# Mrc1, Macrophage mannose receptor 1 in Rattus norvegicus [D3ZD31]

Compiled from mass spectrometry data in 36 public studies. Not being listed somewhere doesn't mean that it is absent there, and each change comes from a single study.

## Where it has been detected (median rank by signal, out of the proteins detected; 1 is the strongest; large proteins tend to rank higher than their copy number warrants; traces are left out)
  biotube graft — #33 of 1600 (1 study)
  NR8383 cells — #540 of 6000 (1 study)
  skin — #230 of 780 (1 study)
  bronchoalveolar lavage fluid — #400 of 1100 (1 study)
  cerebrospinal fluid — #290 of 480 (1 study)
  cardiomyocyte-neuron co-culture — #710 of 2500 (1 study)
  liver — #880 of 3500 (9 studies, middle half 620 to 1300)
  frontal cortex — #1700 of 5800 (2 studies, 790 to 2700)
  heart — #1800 of 5500 (4 studies, 1100 to 2400)
  right atrium — #1900 of 5700 (1 study)
  skeletal muscle — #1500 of 3400 (1 study)
  left atrium — #2000 of 5600 (1 study)
  lung — #2400 of 7600 (2 studies, 2000 to 2800)
  heart left ventricle — #1700 of 3600 (2 studies, 810 to 2600)
  testis — #1900 of 4400 (2 studies, 1400 to 2400)
  submandibular gland — #2000 of 4700 (1 study)
  right ventricle — #2200 of 5300 (1 study)
  left ventricle — #2300 of 5400 (1 study)
  cochlea — #1400 of 2000 (1 study)
  spinal cord — #2800 of 6900 (2 studies, 1700 to 3900)
  ovary — #1700 of 2400 (1 study)
  prostate — #2600 of 3900 (1 study)
  cardiomyocytes — #2700 of 4000 (1 study)
  spermatids — #2900 of 4200 (1 study)
  kidney — #3400 of 5100 (1 study)

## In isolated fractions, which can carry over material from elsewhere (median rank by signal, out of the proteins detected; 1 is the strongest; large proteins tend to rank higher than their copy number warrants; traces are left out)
  right ventricle, mitochondria — #190 of 2500 (1 study)
  liver, microsomes — #790 of 5400 (1 study)

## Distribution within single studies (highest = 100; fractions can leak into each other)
  skeletal muscle 100, kidney 51, testis 45, lung 33
  microvascular fragment spheroids 100, angiotumoroids 11

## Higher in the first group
  spinal cord of adult Sprague-Dawley rats; cryoapplication spinal cord injury site vs intact (15 h): 2.2-fold (n=2)

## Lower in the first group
  angiotumoroids of primary rat breast tumor cells co-cultured with adipose-derived microvascular fragments in low-attachment culture vs spheroids of rat adipose-derived microvascular fragments grown in low-attachment culture; angiotumoroid (tumor cells plus microvascular fragments) vs microvascular fragment spheroid: 8.7-fold (n=4)
  rat alveolar macrophage NR8383 cells; iE-DAP (24 h) vs untreated: 1.9-fold (n=4)

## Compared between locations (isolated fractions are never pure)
  Rattus norvegicus; kidney vs liver: quantified only in liver (n=3)
  Rattus norvegicus; lung vs kidney: 1.5-fold lower (n=4)